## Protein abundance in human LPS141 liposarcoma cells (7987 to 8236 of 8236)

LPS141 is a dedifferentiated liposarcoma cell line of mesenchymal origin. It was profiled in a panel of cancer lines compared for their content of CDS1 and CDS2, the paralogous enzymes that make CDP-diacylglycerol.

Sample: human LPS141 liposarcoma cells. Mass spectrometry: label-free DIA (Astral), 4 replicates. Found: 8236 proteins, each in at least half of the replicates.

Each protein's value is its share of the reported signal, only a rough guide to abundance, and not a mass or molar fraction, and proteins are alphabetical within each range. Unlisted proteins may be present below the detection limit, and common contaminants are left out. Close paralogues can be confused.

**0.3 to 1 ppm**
{"gene": "ABHD14A", "name": "Protein ABHD14A"}
{"gene": "ABHD4", "name": "(Lyso)-N-acylphosphatidylethanolamine lipase"}
{"gene": "APOL1", "name": "Apolipoprotein L1"}
{"gene": "ARHGAP42", "name": "Rho GTPase-activating protein 42"}
{"gene": "ARMC5", "name": "Armadillo repeat-containing protein 5"}
{"gene": "ARNT2", "name": "Aryl hydrocarbon receptor nuclear translocator 2"}
{"gene": "ATG14", "name": "Beclin 1-associated autophagy-related key regulator"}
{"gene": "BCL3", "name": "B-cell lymphoma 3 protein"}
{"gene": "BHLHE41", "name": "Class E basic helix-loop-helix protein 41"}
{"gene": "BNC2", "name": "Zinc finger protein basonuclin-2"}
{"gene": "BNIP3", "name": "BCL2/adenovirus E1B 19 kDa protein-interacting protein 3"}
{"gene": "CCDC8", "name": "Coiled-coil domain-containing protein 8"}
{"gene": "CCSER2", "name": "Serine-rich coiled-coil domain-containing protein 2"}
{"gene": "CHST7", "name": "Carbohydrate sulfotransferase 7"}
{"gene": "COMTD1", "name": "Catechol O-methyltransferase domain-containing protein 1"}
{"gene": "CYB561A3", "name": "Lysosomal membrane ascorbate-dependent ferrireductase CYB561A3"}
{"gene": "DEF8", "name": "Differentially expressed in FDCP 8 homolog"}
{"gene": "DENND1A", "name": "DENN domain-containing protein 1A"}
{"gene": "DENND5A", "name": "DENN domain-containing protein 5A"}
{"gene": "DNAJC14", "name": "DnaJ homolog subfamily C member 14"}
{"gene": "DUSP10", "name": "Dual specificity protein phosphatase 10"}
{"gene": "EDARADD", "name": "Ectodysplasin-A receptor-associated adapter protein"}
{"gene": "EEPD1", "name": "Endonuclease/exonuclease/phosphatase family domain-containing protein 1"}
{"gene": "ELAC1", "name": "Zinc phosphodiesterase ELAC protein 1"}
{"gene": "ERN1", "name": "Serine/threonine-protein kinase/endoribonuclease IRE1"}
{"gene": "ESCO1", "name": "N-acetyltransferase ESCO1"}
{"gene": "FAM193B", "name": "Protein FAM193B"}
{"gene": "FAM222B", "name": "Protein FAM222B"}
{"gene": "FBXO38", "name": "F-box only protein 38"}
{"gene": "FBXW4", "name": "F-box/WD repeat-containing protein 4"}
{"gene": "FERRY3", "name": "Ferry endosomal RAB5 effector complex subunit 3"}
{"gene": "FLRT3", "name": "Leucine-rich repeat transmembrane protein FLRT3"}
{"gene": "HSP90AA2P", "name": "Heat shock protein HSP 90-alpha A2"}
{"gene": "IFNGR1", "name": "Interferon gamma receptor 1"}
{"gene": "ILDR2", "name": "Immunoglobulin-like domain-containing receptor 2"}
{"gene": "INO80D", "name": "INO80 complex subunit D"}
{"gene": "IPPK", "name": "Inositol-pentakisphosphate 2-kinase"}
{"gene": "IQCJ-SCHIP1/SCHIP1", "name": "IQCJ-SCHIP1 readthrough transcript protein"}
{"gene": "KCTD2", "name": "BTB/POZ domain-containing protein KCTD2"}
{"gene": "KLHDC10", "name": "Kelch domain-containing protein 10"}
{"gene": "KLHL26", "name": "Kelch-like protein 26"}
{"gene": "LIFR", "name": "Leukemia inhibitory factor receptor"}
{"gene": "LMF1", "name": "Lipase maturation factor 1"}
{"gene": "LRP12", "name": "Low-density lipoprotein receptor-related protein 12"}
{"gene": "LRP5", "name": "Low-density lipoprotein receptor-related protein 5"}
{"gene": "LRRC8B", "name": "Volume-regulated anion channel subunit LRRC8B"}
{"gene": "MAP3K11", "name": "Mitogen-activated protein kinase kinase kinase 11"}
{"gene": "MARK1", "name": "Serine/threonine-protein kinase MARK1"}
{"gene": "MGST3", "name": "Glutathione S-transferase 3, mitochondrial"}
{"gene": "MTBP", "name": "Mdm2-binding protein"}
{"gene": "MTMR4", "name": "Phosphatidylinositol-3,5-bisphosphate 3-phosphatase MTMR4"}
{"gene": "MYBL1", "name": "Myb-related protein A"}
{"gene": "MYNN", "name": "Myoneurin"}
{"gene": "NAV2", "name": "Neuron navigator 2"}
{"gene": "NDC1", "name": "Nucleoporin NDC1"}
{"gene": "NIN", "name": "Ninein"}
{"gene": "ORAI1", "name": "Calcium release-activated calcium channel protein 1"}
{"gene": "PANK1", "name": "Pantothenate kinase 1"}
{"gene": "PBLD", "name": "Phenazine biosynthesis-like domain-containing protein"}
{"gene": "PLEKHB2", "name": "Pleckstrin homology domain-containing family B member 2"}
{"gene": "PLPP1", "name": "Phospholipid phosphatase 1"}
{"gene": "PRKAR1B", "name": "cAMP-dependent protein kinase type I-beta regulatory subunit"}
{"gene": "PRR14", "name": "Proline-rich protein 14"}
{"gene": "PRR14L", "name": "Protein PRR14L"}
{"gene": "REST", "name": "RE1-silencing transcription factor"}
{"gene": "RFXANK", "name": "DNA-binding protein RFXANK"}
{"gene": "RNF187", "name": "E3 ubiquitin-protein ligase RNF187"}
{"gene": "RNFT2", "name": "E3 ubiquitin-protein ligase RNFT2"}
{"gene": "RNPEPL1", "name": "Aminopeptidase RNPEPL1"}
{"gene": "RPUSD1", "name": "RNA pseudouridylate synthase domain-containing protein 1"}
{"gene": "RUNX1T1/CBFA2T3/CBFA2T2", "name": "Protein CBFA2T1"}
{"gene": "SIPA1L2", "name": "Signal-induced proliferation-associated 1-like protein 2"}
{"gene": "SOCS6", "name": "Suppressor of cytokine signaling 6"}
{"gene": "SPPL2B", "name": "Signal peptide peptidase-like 2B"}
{"gene": "SPRED1", "name": "Sprouty-related, EVH1 domain-containing protein 1"}
{"gene": "SSH2", "name": "Protein phosphatase Slingshot homolog 2"}
{"gene": "STN1", "name": "CST complex subunit STN1"}
{"gene": "TBC1D7", "name": "TBC1 domain family member 7"}
{"gene": "TCEA2", "name": "Transcription elongation factor A protein 2"}
{"gene": "TCTN3", "name": "Tectonic-3"}
{"gene": "TENM3", "name": "Teneurin-3"}
{"gene": "TMEM102", "name": "Transmembrane protein 102"}
{"gene": "TMEM62", "name": "Transmembrane protein 62"}
{"gene": "TMEM67", "name": "Meckelin"}
{"gene": "TOPORS", "name": "E3 ubiquitin-protein ligase Topors"}
{"gene": "TRIM62", "name": "E3 ubiquitin-protein ligase TRIM62"}
{"gene": "TRIM7", "name": "E3 ubiquitin-protein ligase TRIM7"}
{"gene": "TTC3", "name": "E3 ubiquitin-protein ligase TTC3"}
{"gene": "YIPF6", "name": "Protein YIPF6"}
{"gene": "ZC3H10", "name": "Zinc finger CCCH domain-containing protein 10"}
{"gene": "ZNF195", "name": "Zinc finger protein 195"}
{"gene": "ZNF395", "name": "Zinc finger protein 395"}

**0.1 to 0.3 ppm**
{"gene": "ABHD17B", "protein": "Alpha/beta hydrolase domain-containing protein 17B"}
{"gene": "AKAP5", "protein": "A-kinase anchor protein 5"}
{"gene": "AKIRIN2", "protein": "Akirin-2"}
{"gene": "ALG12", "protein": "Dol-P-Man:Man(7)GlcNAc(2)-PP-Dol alpha-1,6-mannosyltransferase"}
{"gene": "ANKS3", "protein": "Ankyrin repeat and SAM domain-containing protein 3"}
{"gene": "ASAP3", "protein": "Arf-GAP with SH3 domain, ANK repeat and PH domain-containing protein 3"}
{"gene": "ASH1L", "protein": "Histone-lysine N-methyltransferase ASH1L"}
{"gene": "ATP13A2", "protein": "Polyamine-transporting ATPase 13A2"}
{"gene": "ATP8B2", "protein": "Phospholipid-transporting ATPase ID"}
{"gene": "ATPSCKMT", "protein": "ATP synthase subunit C lysine N-methyltransferase"}
{"gene": "AXIN1", "protein": "Axin-1"}
{"gene": "BAIAP2L2", "protein": "BAR/IMD domain-containing adapter protein 2-like 2"}
{"gene": "BCDIN3D", "protein": "RNA 5'-monophosphate methyltransferase"}
{"gene": "BCL9", "protein": "B-cell CLL/lymphoma 9 protein"}
{"gene": "BMAL1", "protein": "Basic helix-loop-helix ARNT-like protein 1"}
{"gene": "C22orf39", "protein": "Synaptic plasticity regulator PANTS"}
{"gene": "CADPS2", "protein": "Calcium-dependent secretion activator 2"}
{"gene": "CDKN2AIPNL", "protein": "CDKN2AIP N-terminal-like protein"}
{"gene": "CDR2", "protein": "Cerebellar degeneration-related protein 2"}
{"gene": "CDYL2", "protein": "Chromodomain Y-like protein 2"}
{"gene": "CEP68", "protein": "Centrosomal protein of 68 kDa"}
{"gene": "COP1", "protein": "E3 ubiquitin-protein ligase COP1"}
{"gene": "CPXM1", "protein": "Probable carboxypeptidase X1"}
{"gene": "CRAMP1", "protein": "Protein cramped-like"}
{"gene": "DESI2", "protein": "Deubiquitinase DESI2"}
{"gene": "DNAJB5", "protein": "DnaJ homolog subfamily B member 5"}
{"gene": "DNAJB9", "protein": "DnaJ homolog subfamily B member 9"}
{"gene": "DSTYK", "protein": "Dual serine/threonine and tyrosine protein kinase"}
{"gene": "DUSP5", "protein": "Dual specificity protein phosphatase 5"}
{"gene": "EEF1AKMT1", "protein": "EEF1A lysine methyltransferase 1"}
{"gene": "EFNB1", "protein": "Ephrin-B1"}
{"gene": "F2R", "protein": "Proteinase-activated receptor 1"}
{"gene": "FANCE", "protein": "Fanconi anemia group E protein"}
{"gene": "FANCL", "protein": "E3 ubiquitin-protein ligase FANCL"}
{"gene": "FBXO46", "protein": "F-box only protein 46"}
{"gene": "FGGY", "protein": "FGGY carbohydrate kinase domain-containing protein"}
{"gene": "FOXC1", "protein": "Forkhead box protein C1"}
{"gene": "FSTL3", "protein": "Follistatin-related protein 3"}
{"gene": "GALNT16", "protein": "Polypeptide N-acetylgalactosaminyltransferase 16"}
{"gene": "GKAP1", "protein": "G kinase-anchoring protein 1"}
{"gene": "HELQ", "protein": "Helicase POLQ-like"}
{"gene": "HERC3", "protein": "Probable E3 ubiquitin-protein ligase HERC3"}
{"gene": "HES1", "protein": "Transcription factor HES-1"}
{"gene": "HHEX", "protein": "Hematopoietically-expressed homeobox protein HHEX"}
{"gene": "HYCC2", "protein": "Hyccin 2"}
{"gene": "INAVA", "protein": "Innate immunity activator protein"}
{"gene": "IRAK2", "protein": "Interleukin-1 receptor-associated kinase-like 2"}
{"gene": "JAG2", "protein": "Protein jagged-2"}
{"gene": "JARID2", "protein": "Protein Jumonji"}
{"gene": "KAT14", "protein": "Cysteine-rich protein 2-binding protein"}
{"gene": "KCNQ5", "protein": "Potassium voltage-gated channel subfamily KQT member 5"}
{"gene": "KDM4D", "protein": "Lysine-specific demethylase 4D"}
{"gene": "LMBR1", "protein": "Limb region 1 protein homolog"}
{"gene": "MAML1", "protein": "Mastermind-like protein 1"}
{"gene": "MAP3K5", "protein": "Mitogen-activated protein kinase kinase kinase 5"}
{"gene": "MARK4", "protein": "MAP/microtubule affinity-regulating kinase 4"}
{"gene": "MDFIC", "protein": "MyoD family inhibitor domain-containing protein"}
{"gene": "METTL25", "protein": "Probable methyltransferase-like protein 25"}
{"gene": "MFSD11", "protein": "UNC93-like protein MFSD11"}
{"gene": "MGRN1", "protein": "E3 ubiquitin-protein ligase MGRN1"}
{"gene": "MKRN3", "protein": "E3 ubiquitin-protein ligase makorin-3"}
{"gene": "MRNIP", "protein": "MRN complex-interacting protein"}
{"gene": "MSL3", "protein": "MSL complex subunit 3"}
{"gene": "NRK", "protein": "Nik-related protein kinase"}
{"gene": "PJA1", "protein": "E3 ubiquitin-protein ligase Praja-1"}
{"gene": "PKD1L3", "protein": "Polycystin-1-like protein 3"}
{"gene": "PKIG", "protein": "cAMP-dependent protein kinase inhibitor gamma"}
{"gene": "PODN", "protein": "Podocan"}
{"gene": "POM121C", "protein": "Nuclear envelope pore membrane protein POM 121C"}
{"gene": "POTEI", "protein": "POTE ankyrin domain family member I"}
{"gene": "PTTG1", "protein": "Securin"}
{"gene": "RAB1C", "protein": "Putative Ras-related protein Rab-1C"}
{"gene": "RAD51D", "protein": "DNA repair protein RAD51 homolog 4"}
{"gene": "RAPGEF2", "protein": "Rap guanine nucleotide exchange factor 2"}
{"gene": "RFXAP", "protein": "Regulatory factor X-associated protein"}
{"gene": "RPAIN", "protein": "RPA-interacting protein"}
{"gene": "SCOC", "protein": "Short coiled-coil protein"}
{"gene": "SETD5", "protein": "Histone-lysine N-methyltransferase SETD5"}
{"gene": "SGCE", "protein": "Epsilon-sarcoglycan"}
{"gene": "SH3BP2", "protein": "SH3 domain-binding protein 2"}
{"gene": "SH3RF1", "protein": "E3 ubiquitin-protein ligase SH3RF1"}
{"gene": "SKI", "protein": "Ski oncogene"}
{"gene": "SLX4", "protein": "Structure-specific endonuclease subunit SLX4"}
{"gene": "SORL1", "protein": "Sortilin-related receptor"}
{"gene": "SPOCK1", "protein": "Testican-1"}
{"gene": "SPRED2", "protein": "Sprouty-related, EVH1 domain-containing protein 2"}
{"gene": "SSH1", "protein": "Protein phosphatase Slingshot homolog 1"}
{"gene": "SUCNR1", "protein": "Succinate receptor 1"}
{"gene": "SUCO", "protein": "SUN domain-containing ossification factor"}
{"gene": "TAF1C", "protein": "TATA box-binding protein-associated factor RNA polymerase I subunit C"}
{"gene": "TIGD2", "protein": "Tigger transposable element-derived protein 2"}
{"gene": "TM2D1", "protein": "TM2 domain-containing protein 1"}
{"gene": "TMEM231", "protein": "Transmembrane protein 231"}
{"gene": "TMEM263", "protein": "Transmembrane protein 263"}
{"gene": "TRAPPC14", "protein": "Trafficking protein particle complex subunit 14"}
{"gene": "TRERF1", "protein": "Transcriptional-regulating factor 1"}
{"gene": "TUG1", "protein": "Taurine up-regulated 1 protein"}
{"gene": "TXNDC16", "protein": "Thioredoxin domain-containing protein 16"}
{"gene": "USP46", "protein": "Ubiquitin carboxyl-terminal hydrolase 46"}
{"gene": "USP53", "protein": "Ubiquitin carboxyl-terminal hydrolase 53"}
{"gene": "UST", "protein": "Uronyl 2-sulfotransferase"}
{"gene": "UVSSA", "protein": "UV-stimulated scaffold protein A"}
{"gene": "VCAN", "protein": "Versican core protein"}
{"gene": "VGLL4", "protein": "Transcription cofactor vestigial-like protein 4"}
{"gene": "ZBTB48", "protein": "Zinc finger and BTB domain-containing protein 48"}
{"gene": "ZDHHC12", "protein": "Palmitoyltransferase ZDHHC12"}
{"gene": "ZDHHC8", "protein": "Palmitoyltransferase ZDHHC8"}
{"gene": "ZMAT5", "protein": "Zinc finger matrin-type protein 5"}
{"gene": "ZMIZ1", "protein": "Zinc finger MIZ domain-containing protein 1"}
{"gene": "ZNF16", "protein": "Zinc finger protein 16"}
{"gene": "ZNF521", "protein": "Zinc finger protein 521"}
{"gene": "ZNF696", "protein": "Zinc finger protein 696"}

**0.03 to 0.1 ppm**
{"gene": "CCNQ", "protein": "Cyclin-Q"}
{"gene": "CEMIP", "protein": "Cell migration-inducing and hyaluronan-binding protein"}
{"gene": "CHSY3", "protein": "Chondroitin sulfate synthase 3"}
{"gene": "CPEB1", "protein": "Cytoplasmic polyadenylation element-binding protein 1"}
{"gene": "DCLK2", "protein": "Serine/threonine-protein kinase DCLK2"}
{"gene": "ENOX2", "protein": "Ecto-NOX disulfide-thiol exchanger 2"}
{"gene": "FZD1", "protein": "Frizzled-1"}
{"gene": "HGSNAT", "protein": "Heparan-alpha-glucosaminide N-acetyltransferase"}
{"gene": "ITGBL1", "protein": "Integrin beta-like protein 1"}
{"gene": "LY96", "protein": "Lymphocyte antigen 96"}
{"gene": "LYST", "protein": "Lysosomal-trafficking regulator"}
{"gene": "MAF1", "protein": "Repressor of RNA polymerase III transcription MAF1 homolog"}
{"gene": "MCPH1", "protein": "Microcephalin"}
{"gene": "MTCL3", "protein": "Microtubule cross-linking factor 3"}
{"gene": "NFKBIL1", "protein": "NF-kappa-B inhibitor-like protein 1"}
{"gene": "PGGHG", "protein": "Protein-glucosylgalactosylhydroxylysine glucosidase"}
{"gene": "PRIMPOL", "protein": "DNA-directed primase/polymerase protein"}
{"gene": "PRRX1", "protein": "Paired mesoderm homeobox protein 1"}
{"gene": "RHBDD1", "protein": "Rhomboid-related protein 4"}
{"gene": "ROPN1B/ROPN1", "protein": "Ropporin-1B"}
{"gene": "RPGR", "protein": "X-linked retinitis pigmentosa GTPase regulator"}
{"gene": "SCAND1", "protein": "SCAN domain-containing protein 1"}
{"gene": "SH3RF2", "protein": "E3 ubiquitin-protein ligase SH3RF2"}
{"gene": "SLC25A43", "protein": "Solute carrier family 25 member 43"}
{"gene": "SPHK2", "protein": "Sphingosine kinase 2"}
{"gene": "SUPT3H", "protein": "Transcription initiation protein SPT3 homolog"}
{"gene": "TBC1D12", "protein": "TBC1 domain family member 12"}
{"gene": "TNS2", "protein": "Tensin-2"}
{"gene": "TPP1", "protein": "Tripeptidyl-peptidase 1"}
{"gene": "TRGC1", "protein": "T cell receptor gamma constant 1"}
{"gene": "WTIP", "protein": "Wilms tumor protein 1-interacting protein"}
{"gene": "ZNF142", "protein": "Zinc finger protein 142"}
{"gene": "ZNF496", "protein": "Zinc finger protein 496"}

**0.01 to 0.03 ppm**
{"gene_name": "CCDC82", "name": "Coiled-coil domain-containing protein 82"}
{"gene_name": "GPRC5B", "name": "G-protein coupled receptor family C group 5 member B"}
{"gene_name": "INAFM2", "name": "Putative transmembrane protein INAFM2"}
{"gene_name": "LRIG1", "name": "Leucine-rich repeats and immunoglobulin-like domains protein 1"}
{"gene_name": "LTBP2", "name": "Latent-transforming growth factor beta-binding protein 2"}
{"gene_name": "MDM1", "name": "Nuclear protein MDM1"}
{"gene_name": "MED31", "name": "Mediator of RNA polymerase II transcription subunit 31"}
{"gene_name": "RNF6", "name": "E3 ubiquitin-protein ligase RNF6"}
{"gene_name": "SLC24A1", "name": "Sodium/potassium/calcium exchanger 1"}
{"gene_name": "TIAM2", "name": "Rho guanine nucleotide exchange factor TIAM2"}
{"gene_name": "TNFRSF1A", "name": "Tumor necrosis factor receptor superfamily member 1A"}
{"gene_name": "ZFAT", "name": "Zinc finger protein ZFAT"}

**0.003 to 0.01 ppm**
{"gene": "CBFA2T2", "protein_name": "Protein CBFA2T2"}